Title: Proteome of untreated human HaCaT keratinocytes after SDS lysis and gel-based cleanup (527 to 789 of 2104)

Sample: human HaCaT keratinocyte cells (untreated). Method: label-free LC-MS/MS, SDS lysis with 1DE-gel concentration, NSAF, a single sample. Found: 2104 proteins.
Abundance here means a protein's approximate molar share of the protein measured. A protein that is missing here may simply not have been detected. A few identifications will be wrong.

Gene name,Accession,Description,Abundance (%)
NAXE,Q8NCW5,NAD(P)H-hydrate epimerase,0.059
RBM8A,Q9Y5S9,RNA-binding protein 8A,0.059
EEF1B2,P24534,Elongation factor 1-beta,0.059
PPIF,P30405,"Peptidyl-prolyl cis-trans isomerase F, mitochondrial",0.059
HNRNPH1,G8JLB6,Heterogeneous nuclear ribonucleoprotein H (G8JLB6_HUMAN),0.059
NDUFA5,C9IZN5,Complex I subunit B13 (C9IZN5_HUMAN),0.059
EBNA1BP2,H7C2Q8,"EBNA1 binding protein 2, isoform CRA_d (H7C2Q8_HUMAN)",0.059
SURF4,O15260,Surfeit locus protein 4,0.059
RTCB,Q9Y3I0,RNA-splicing ligase RtcB homolog,0.059
UQCRFS1,P47985,"Cytochrome b-c1 complex subunit Rieske, mitochondrial",0.058
TXNDC5,Q8NBS9,Thioredoxin domain-containing protein 5,0.058
GNG12,Q9UBI6,Guanine nucleotide-binding protein G(I)/G(S)/G(O) subunit gamma-12,0.058
DSTN,F6RFD5,Actin-depolymerizing factor (F6RFD5_HUMAN),0.058
PPP1CB,P62140,Serine/threonine-protein phosphatase PP1-beta catalytic subunit,0.058
B4DP62,B4DP62,"Solute carrier family 25 (Mitochondrial carrier citrate transporter), member 1, isoform CRA_b (B4DP62_HUMAN)",0.058
SUCLG2,E9PDQ8,Succinate--CoA ligase,0.058
OCIAD2,Q56VL3,OCIA domain-containing protein 2,0.058
DDT,J3KQ18,D-dopachrome decarboxylase (J3KQ18_HUMAN),0.058
EEF1A2,A0A2U3TZH3,Elongation factor 1-alpha (A0A2U3TZH3_HUMAN),0.058
EFHD2,Q96C19,EF-hand domain-containing protein D2,0.058
NHP2,D6RC52,Ribonucloprotein (Fragment) (D6RC52_HUMAN),0.058
CBR4,Q8N4T8,3-oxoacyl-[acyl-carrier-protein] reductase,0.058
CAPG,P40121,Macrophage-capping protein,0.058
CSTA,P01040,Cystatin-A,0.057
MDH1,A0A5K1VW95,Malate dehydrogenase (A0A5K1VW95_HUMAN),0.057
BCAS2,O75934,Pre-mRNA-splicing factor SPF27,0.057
MANF,P55145,Mesencephalic astrocyte-derived neurotrophic factor,0.057
NDUFB1,O75438,NADH dehydrogenase [ubiquinone] 1 beta subcomplex subunit 1,0.057
PSMA4,H0YN18,Proteasome subunit alpha type-4 (H0YN18_HUMAN),0.057
MGST2,Q99735,Microsomal glutathione S-transferase 2,0.057
SEC22B,O75396,Vesicle-trafficking protein SEC22b,0.057
CAT,P04040,Catalase,0.056
ETFA,H0YKF0,"Electron transfer flavoprotein subunit alpha, mitochondrial (Fragment) (H0YKF0_HUMAN)",0.056
CCT8,P50990,T-complex protein 1 subunit theta,0.056
C11orf98,E9PRG8,Uncharacterized protein C11orf98,0.056
SSB,P05455,Lupus La protein,0.056
RAB1A,E7END7,Ras-related protein Rab-1A (E7END7_HUMAN),0.056
M6PR,H0YGT2,Cation-dependent mannose-6-phosphate receptor (Fragment) (H0YGT2_HUMAN),0.056
CBX5,P45973,Chromobox protein homolog 5,0.056
COX7A2,D6RGV5,"Cytochrome c oxidase subunit 7A2, mitochondrial (Fragment) (D6RGV5_HUMAN)",0.055
H7C400,H7C400,"3-hydroxyisobutyryl-CoA hydrolase, mitochondrial (Fragment) (H7C400_HUMAN)",0.055
MRPL48,F5H702,"39S ribosomal protein L48, mitochondrial (F5H702_HUMAN)",0.055
NCLN,Q969V3,BOS complex subunit NCLN,0.055
IMMT,Q16891,MICOS complex subunit MIC60,0.055
PPP1CC,A0A087WYY5,Serine/threonine-protein phosphatase (A0A087WYY5_HUMAN),0.055
NIT2,Q9NQR4,Omega-amidase NIT2,0.055
NDUFA9,F5H0J3,"NADH dehydrogenase [ubiquinone] 1 alpha subcomplex subunit 9, mitochondrial (F5H0J3_HUMAN)",0.055
CYP2S1,Q96SQ9,Cytochrome P450 2S1,0.055
GNB2,E7EP32,Guanine nucleotide-binding protein G(I)/G(S)/G(T) subunit beta-2 (E7EP32_HUMAN),0.055
HSP90AB3P,Q58FF7,Putative heat shock protein HSP 90-beta-3,0.055
APEX1,P27695,DNA repair nuclease/redox regulator APEX1,0.055
FAHD1,Q6P587,"Oxaloacetate tautomerase FAHD1, mitochondrial",0.054
TUBB4A,P04350,Tubulin beta-4A chain,0.054
HIBCH,B9A058,"3-hydroxyisobutyryl-CoA hydrolase, mitochondrial (B9A058_HUMAN)",0.054
NDUFS1,B4DJ81,"NADH-ubiquinone oxidoreductase 75 kDa subunit, mitochondrial (B4DJ81_HUMAN)",0.054
SF3B6,Q9Y3B4,Splicing factor 3B subunit 6,0.054
PSMB5,P28074,Proteasome subunit beta type-5,0.054
ANXA3,D6RA82,Annexin (D6RA82_HUMAN),0.054
SEPTIN2,B5MCX3,Septin-2 (B5MCX3_HUMAN),0.054
ARL1,B4DZG7,ADP-ribosylation factor-like protein 1 (B4DZG7_HUMAN),0.054
KRAS,P01116,GTPase KRas,0.054
AK3,Q9UIJ7,"GTP:AMP phosphotransferase AK3, mitochondrial",0.054
GNB1,B3KVK2,Guanine nucleotide-binding protein G(I)/G(S)/G(T) subunit beta-1 (B3KVK2_HUMAN),0.054
KRT3,P12035,"Keratin, type II cytoskeletal 3",0.054
TMED1,Q13445,Transmembrane emp24 domain-containing protein 1,0.054
PLP2,Q04941,Proteolipid protein 2,0.054
ATP5MF-PTCD1,C9JJT5,ATP synthase membrane subunit f (C9JJT5_HUMAN),0.053
EEF2,P13639,Elongation factor 2,0.053
ATP1A1,P05023,Sodium/potassium-transporting ATPase subunit alpha-1,0.053
PEBP1,P30086,Phosphatidylethanolamine-binding protein 1,0.053
ALG2,Q9H553,"Alpha-1,3/1,6-mannosyltransferase ALG2",0.053
PTPN1,P18031,Tyrosine-protein phosphatase non-receptor type 1,0.053
CLDN1,O95832,Claudin-1,0.052
MRPS22,A0A7P0MKV3,"28S ribosomal protein S22, mitochondrial (A0A7P0MKV3_HUMAN)",0.052
STOML2,Q9UJZ1,"Stomatin-like protein 2, mitochondrial",0.052
DARS1,P14868,"Aspartate--tRNA ligase, cytoplasmic",0.052
ECI2,A0A0C4DGA2,Enoyl-CoA delta isomerase 2 (A0A0C4DGA2_HUMAN),0.052
MRPL27,D6RAN8,"39S ribosomal protein L27, mitochondrial (D6RAN8_HUMAN)",0.052
TMOD3,Q9NYL9,Tropomodulin-3,0.052
PPIC,P45877,Peptidyl-prolyl cis-trans isomerase C,0.052
CCT3,B4DUR8,T-complex protein 1 subunit gamma (B4DUR8_HUMAN),0.052
H7C278,H7C278,Aspartyl-tRNA synthetase (Fragment) (H7C278_HUMAN),0.052
TMED2,E7EQ72,Transmembrane emp24 domain-containing protein 2 (Fragment) (E7EQ72_HUMAN),0.052
DHRS1,Q96LJ7,Dehydrogenase/reductase SDR family member 1,0.052
ERO1A,Q96HE7,ERO1-like protein alpha,0.052
DAZAP1,K7EK33,DAZ-associated protein 1 (K7EK33_HUMAN),0.051
GDI2,P50395,Rab GDP dissociation inhibitor beta,0.051
NDUFB5,E7EWP0,Complex I-SGDH (E7EWP0_HUMAN),0.051
PSMD8,K7EJC1,26S proteasome non-ATPase regulatory subunit 8 (K7EJC1_HUMAN),0.051
TOMM70,O94826,Mitochondrial import receptor subunit TOM70,0.051
KRT12,A0A3B3ITG2,"Keratin, type I cytoskeletal 12 (Fragment) (A0A3B3ITG2_HUMAN)",0.051
RPS29,A0A2R8Y851,40S ribosomal protein S29 (A0A2R8Y851_HUMAN),0.051
RPS27L,C9JLI6,40S ribosomal protein S27 (C9JLI6_HUMAN),0.051
MRPL23,A6NJD9,"39S ribosomal protein L23, mitochondrial (A6NJD9_HUMAN)",0.051
SEC11A,H0YKT4,Signal peptidase complex catalytic subunit SEC11A (H0YKT4_HUMAN),0.051
RAC3,P60763,Ras-related C3 botulinum toxin substrate 3,0.051
MRPL24,Q96A35,Large ribosomal subunit protein uL24m,0.051
ARL8A,Q96BM9,ADP-ribosylation factor-like protein 8A,0.051
EIF2S3,P41091,Eukaryotic translation initiation factor 2 subunit 3,0.05
DDX39B,A0A0A0MT12,RNA helicase (Fragment) (A0A0A0MT12_HUMAN),0.05
ANXA8L1,B4DTF2,Annexin (B4DTF2_HUMAN),0.05
SNRPC,A0A0A0MRR7,U1 small nuclear ribonucleoprotein C (A0A0A0MRR7_HUMAN),0.05
ARPC1B,O15143,Actin-related protein 2/3 complex subunit 1B,0.05
ST13,H7C3I1,Hsc70-interacting protein (Fragment) (H7C3I1_HUMAN),0.05
GRPEL1,Q9HAV7,"GrpE protein homolog 1, mitochondrial",0.05
HADH,A0A0A0MSE2,"Hydroxyacyl-coenzyme A dehydrogenase, mitochondrial (A0A0A0MSE2_HUMAN)",0.05
SLC25A12,O75746,"Electrogenic aspartate/glutamate antiporter SLC25A12, mitochondrial",0.05
NUP43,Q8NFH3,Nucleoporin Nup43,0.05
RPL26L1,E5RIT6,60S ribosomal protein L26-like 1 (Fragment) (E5RIT6_HUMAN),0.05
TSFM,P43897,"Elongation factor Ts, mitochondrial",0.05
RBM14-RBM4,A0A0A0MSL8,RBM14-RBM4 readthrough (A0A0A0MSL8_HUMAN),0.049
COX20,Q5RI15,"Cytochrome c oxidase assembly protein COX20, mitochondrial",0.049
ACSL3,A0A7P0T8L6,Fatty acid CoA ligase Acsl3 (A0A7P0T8L6_HUMAN),0.049
RPL7L1,Q6DKI1,Ribosomal protein uL30-like,0.049
RPL35A,P18077,Large ribosomal subunit protein eL33,0.049
A0A0J9YW13,A0A0J9YW13,RNA-binding protein 8A (Fragment) (A0A0J9YW13_HUMAN),0.049
SLC7A5,Q01650,Large neutral amino acids transporter small subunit 1,0.049
H1-1,Q02539,Histone H1.1,0.049
LAMTOR1,Q6IAA8,Ragulator complex protein LAMTOR1,0.048
MAOA,P21397,Amine oxidase [flavin-containing] A,0.048
FKBP1A,F6T7Q3,Peptidylprolyl isomerase (F6T7Q3_HUMAN),0.048
RPS15,K7EJ78,40S ribosomal protein S15 (K7EJ78_HUMAN),0.048
TOR1AIP1,J3KN66,Torsin-1A-interacting protein 1 (J3KN66_HUMAN),0.048
SCP2,P22307,Sterol carrier protein 2,0.047
TRAP1,Q12931,"Heat shock protein 75 kDa, mitochondrial",0.047
NSDHL,Q15738,"Sterol-4-alpha-carboxylate 3-dehydrogenase, decarboxylating",0.047
TMED5,Q9Y3A6,Transmembrane emp24 domain-containing protein 5,0.047
G3BP1,A0A7I2V2V1,Ras GTPase-activating protein-binding protein 1 (Fragment) (A0A7I2V2V1_HUMAN),0.047
PHGDH,A0A286YF22,D-3-phosphoglycerate dehydrogenase (A0A286YF22_HUMAN),0.047
NDUFS6,O75380,"NADH dehydrogenase [ubiquinone] iron-sulfur protein 6, mitochondrial",0.047
RAB32,Q13637,Ras-related protein Rab-32,0.047
HSPA1L,P34931,Heat shock 70 kDa protein 1-like,0.046
ZMPSTE24,O75844,CAAX prenyl protease 1 homolog,0.046
RPRD1B,Q9NQG5,Regulation of nuclear pre-mRNA domain-containing protein 1B,0.046
HDHD5,Q9BXW7,Haloacid dehalogenase-like hydrolase domain-containing 5,0.046
NIPSNAP2,H7C333,Protein NipSnap homolog 2 (Fragment) (H7C333_HUMAN),0.046
PSMB6,P28072,Proteasome subunit beta type-6,0.046
FLOT1,A0A0G2JJQ6,Flotillin (Fragment) (A0A0G2JJQ6_HUMAN),0.046
PEF1,Q9UBV8,Peflin,0.046
DCXR,J3KS22,L-xylulose reductase (Fragment) (J3KS22_HUMAN),0.046
CTNNA1,G3XAM7,"Catenin (Cadherin-associated protein), alpha 1, 102kDa, isoform CRA_a (G3XAM7_HUMAN)",0.046
SPCS3,P61009,Signal peptidase complex subunit 3,0.046
NDUFB7,P17568,NADH dehydrogenase [ubiquinone] 1 beta subcomplex subunit 7,0.046
PML,P29590,Protein PML,0.046
CA2,P00918,Carbonic anhydrase 2,0.046
HMOX2,A0A087WT44,Heme oxygenase (biliverdin-producing) (A0A087WT44_HUMAN),0.046
TMEM109,Q9BVC6,Voltage-gated monoatomic cation channel TMEM109,0.046
SDHC,Q99643,"Succinate dehydrogenase cytochrome b560 subunit, mitochondrial",0.046
TMCO1,J3QQY2,Calcium load-activated calcium channel (J3QQY2_HUMAN),0.045
ERLIN2,E5RHW4,Erlin-2 (Fragment) (E5RHW4_HUMAN),0.045
HLA-A,P04439,"HLA class I histocompatibility antigen, A alpha chain",0.045
ARF5,P84085,ADP-ribosylation factor 5,0.045
MRPS7,J3KSI8,"28S ribosomal protein S7, mitochondrial (Fragment) (J3KSI8_HUMAN)",0.045
ACTN4,O43707,Alpha-actinin-4,0.045
CPNE3,O75131,Copine-3,0.045
SEC61A2,A6NIF9,Protein transport protein Sec61 subunit alpha isoform 2 (A6NIF9_HUMAN),0.045
NANS,Q9NR45,N-acetylneuraminate-9-phosphate synthase,0.045
GPI,A0A2U3TZU2,Glucose-6-phosphate isomerase (A0A2U3TZU2_HUMAN),0.044
MCU,Q8NE86,"Calcium uniporter protein, mitochondrial",0.044
WDR18,A0A0A0MQU0,WD repeat-containing protein 18 (Fragment) (A0A0A0MQU0_HUMAN),0.044
E9PKC4,E9PKC4,Plakophilin-3 (Fragment) (E9PKC4_HUMAN),0.044
MPC2,O95563,Mitochondrial pyruvate carrier 2,0.044
CBR1,P16152,Carbonyl reductase [NADPH] 1,0.044
HSDL2,Q6YN16,Hydroxysteroid dehydrogenase-like protein 2,0.044
MRPS23,Q9Y3D9,Small ribosomal subunit protein mS23,0.044
ANP32A,H0YN26,Acidic leucine-rich nuclear phosphoprotein 32 family member A (H0YN26_HUMAN),0.044
ANP32B,Q92688,Acidic leucine-rich nuclear phosphoprotein 32 family member B,0.044
SERBP1,Q8NC51,SERPINE1 mRNA-binding protein 1,0.044
ABHD11,Q8NFV4,sn-1-specific diacylglycerol lipase ABHD11,0.043
MRPL57,Q9BQC6,Large ribosomal subunit protein mL63,0.043
HLA-B,P01889,"HLA class I histocompatibility antigen, B alpha chain",0.043
POLR2H,C9JLU1,"DNA-directed RNA polymerases I, II, and III subunit RPABC3 (Fragment) (C9JLU1_HUMAN)",0.043
C9JDM3,C9JDM3,Ran-specific GTPase-activating protein (Fragment) (C9JDM3_HUMAN),0.043
FDXR,A0A0A0MSZ4,"NADPH:adrenodoxin oxidoreductase, mitochondrial (A0A0A0MSZ4_HUMAN)",0.043
CLPP,Q16740,"ATP-dependent Clp protease proteolytic subunit, mitochondrial",0.043
SEC13,P55735,Protein SEC13 homolog,0.043
MRPL4,K7ES61,"39S ribosomal protein L4, mitochondrial (Fragment) (K7ES61_HUMAN)",0.043
RBMXL1,A0A1B0GUK8,"RNA-binding motif protein, X-linked-like-1 (Fragment) (A0A1B0GUK8_HUMAN)",0.043
MRTO4,Q9UKD2,mRNA turnover protein 4 homolog,0.043
PSMD11,O00231,26S proteasome non-ATPase regulatory subunit 11,0.043
TCP1,E7EQR6,T-complex protein 1 subunit alpha (E7EQR6_HUMAN),0.043
FAM162A,F8W7Q4,Protein FAM162A (F8W7Q4_HUMAN),0.043
HNRNPR,O43390,Heterogeneous nuclear ribonucleoprotein R,0.042
HRAS,A0A804HJ06,small monomeric GTPase,0.042
MRPL19,A0A0A0MRF4,"39S ribosomal protein L19, mitochondrial (A0A0A0MRF4_HUMAN)",0.042
ZFPL1,O95159,Zinc finger protein-like 1,0.042
LSM2,Q9Y333,U6 snRNA-associated Sm-like protein LSm2,0.042
PMPCA,Q10713,Mitochondrial-processing peptidase subunit alpha,0.042
FKBP3,Q00688,Peptidyl-prolyl cis-trans isomerase FKBP3,0.042
MRPS21,P82921,Small ribosomal subunit protein bS21m,0.042
RAB3A,M0R257,Ras-related protein Rab-3A (Fragment) (M0R257_HUMAN),0.042
RAB5C,P51148,Ras-related protein Rab-5C,0.042
CHLSN,C9JQV0,Cholesin,0.042
NUTF2,P61970,Nuclear transport factor 2,0.042
DHCR7,A0A804HI25,7-dehydrocholesterol reductase (A0A804HI25_HUMAN),0.042
SCO1,J3QL56,"Protein SCO1 homolog, mitochondrial (J3QL56_HUMAN)",0.041
A0A1W2PR83,A0A1W2PR83,"Dihydrolipoyl dehydrogenase, mitochondrial (A0A1W2PR83_HUMAN)",0.041
RALB,C9J6B1,Small monomeric GTPase (Fragment) (C9J6B1_HUMAN),0.041
MRPS34,C9JJ19,"28S ribosomal protein S34, mitochondrial (C9JJ19_HUMAN)",0.041
MRPL13,E5RJI7,"39S ribosomal protein L13, mitochondrial (Fragment) (E5RJI7_HUMAN)",0.041
PLSCR1,C9J0H3,Phospholipid scramblase (Fragment) (C9J0H3_HUMAN),0.041
MESD,Q14696,LRP chaperone MESD,0.041
SRI,C9J0K6,Sorcin (C9J0K6_HUMAN),0.041
EIF3F,H0YDT6,Eukaryotic translation initiation factor 3 subunit F (H0YDT6_HUMAN),0.041
F2Z3K5,F2Z3K5,Dolichyl-diphosphooligosaccharide--protein glycosyltransferase subunit 2 (Fragment) (F2Z3K5_HUMAN),0.041
EIF2S3B,Q2VIR3,Eukaryotic translation initiation factor 2 subunit 3B,0.041
LCN1,P31025,Lipocalin-1,0.041
GNAQ,P50148,Guanine nucleotide-binding protein G(q) subunit alpha,0.041
PSMB4,P28070,Proteasome subunit beta type-4,0.041
RANBP1,F6WQW2,Ran-specific GTPase-activating protein (F6WQW2_HUMAN),0.041
IFI16,Q16666,Gamma-interferon-inducible protein 16,0.041
A0A0A0MRB1,A0A0A0MRB1,Gamma-interferon-inducible protein 16 (A0A0A0MRB1_HUMAN),0.041
RTRAF,Q9Y224,"RNA transcription, translation and transport factor protein",0.041
PABPN1,Q86U42,Polyadenylate-binding protein 2,0.041
LAMTOR4,A0A087WV46,Late endosomal/lysosomal adaptor and MAPK and MTOR activator 4 (A0A087WV46_HUMAN),0.041
CISD2,A0A2R8Y540,CDGSH iron-sulfur domain-containing protein 2 (A0A2R8Y540_HUMAN),0.041
MRPL49,H0YDP7,"39S ribosomal protein L49, mitochondrial (Fragment) (H0YDP7_HUMAN)",0.041
RAB8A,P61006,Ras-related protein Rab-8A,0.041
YWHAH,A2IDB2,14-3-3 protein eta (Fragment) (A2IDB2_HUMAN),0.041
DUT,H0YKI0,Deoxyuridine 5'-triphosphate nucleotidohydrolase (H0YKI0_HUMAN),0.041
TMEM11,P17152,"Transmembrane protein 11, mitochondrial",0.04
CSNK1A1,A0A590UJ43,Casein kinase I isoform alpha (A0A590UJ43_HUMAN),0.04
TARDBP,A0A087WX29,TAR DNA-binding protein 43 (Fragment) (A0A087WX29_HUMAN),0.04
FAF2,Q96CS3,FAS-associated factor 2,0.04
RPL29,A0A3B3ITT5,60S ribosomal protein L29 (A0A3B3ITT5_HUMAN),0.04
NDUFS2,A0A7I2V4G5,Complex I-49kD (A0A7I2V4G5_HUMAN),0.04
TIMM50,M0R0C3,Mitochondrial import inner membrane translocase subunit TIM50 (Fragment) (M0R0C3_HUMAN),0.04
U2AF1,Q01081,Splicing factor U2AF 35 kDa subunit,0.04
RAB3D,O95716,Ras-related protein Rab-3D,0.04
GAR1,Q9NY12,H/ACA ribonucleoprotein complex subunit 1,0.039
KRT77,Q7Z794,"Keratin, type II cytoskeletal 1b",0.039
SLC25A10,Q9UBX3,Mitochondrial dicarboxylate carrier,0.039
RRS1,Q15050,Ribosome biogenesis regulatory protein homolog,0.039
ANXA8,A0A075B765,Annexin (A0A075B765_HUMAN),0.039
EIF2S2,P20042,Eukaryotic translation initiation factor 2 subunit 2,0.039
HMGB2,P26583,High mobility group protein B2,0.039
CALU,O43852,Calumenin,0.039
CHTOP,Q9Y3Y2,Chromatin target of PRMT1 protein,0.039
G6PD,P11413,Glucose-6-phosphate 1-dehydrogenase,0.039
MRPS17,E9PE17,"28S ribosomal protein S17, mitochondrial (Fragment) (E9PE17_HUMAN)",0.039
PHF5A,Q7RTV0,PHD finger-like domain-containing protein 5A,0.039
SYNGR2,K7ELS8,Synaptogyrin-2 (Fragment) (K7ELS8_HUMAN),0.039
TXNL1,K7EML9,Thioredoxin-like protein 1 (Fragment) (K7EML9_HUMAN),0.039
ATAD3A,Q9NVI7,ATPase family AAA domain-containing protein 3A,0.039
SFPQ,P23246,"Splicing factor, proline- and glutamine-rich",0.039
TRIM28,Q13263,Transcription intermediary factor 1-beta,0.039
SPR,P35270,Sepiapterin reductase,0.039
CCT4,P50991,T-complex protein 1 subunit delta,0.039
TUBB8B,A6NNZ2,Tubulin beta 8B,0.038
STIP1,P31948,Stress-induced-phosphoprotein 1,0.038
HSPA7,P48741,Putative heat shock 70 kDa protein 7,0.038
PTBP3,O95758,Polypyrimidine tract-binding protein 3,0.038
CCT6A,P40227,T-complex protein 1 subunit zeta,0.038
GCSH,A0A1W2PQV2,"Glycine cleavage system H protein, mitochondrial (Fragment) (A0A1W2PQV2_HUMAN)",0.038
MPDU1,I3L1D2,Mannose-P-dolichol utilization defect 1 protein (I3L1D2_HUMAN),0.038
RBM39,Q14498,RNA-binding protein 39,0.038
TUBB8,A0A075B736,Tubulin beta chain (A0A075B736_HUMAN),0.038
PDHA2,P29803,"Pyruvate dehydrogenase E1 component subunit alpha, testis-specific form, mitochondrial",0.038
RPF2,Q9H7B2,Ribosome production factor 2 homolog,0.038
FSCN1,Q16658,Fascin,0.038
RPS6,A2A3R5,40S ribosomal protein S6 (A2A3R5_HUMAN),0.038
A0A087WUL9,A0A087WUL9,26S proteasome non-ATPase regulatory subunit 13 (A0A087WUL9_HUMAN),0.038
NIFK,C9J6C5,MKI67 FHA domain-interacting nucleolar phosphoprotein (Fragment) (C9J6C5_HUMAN),0.037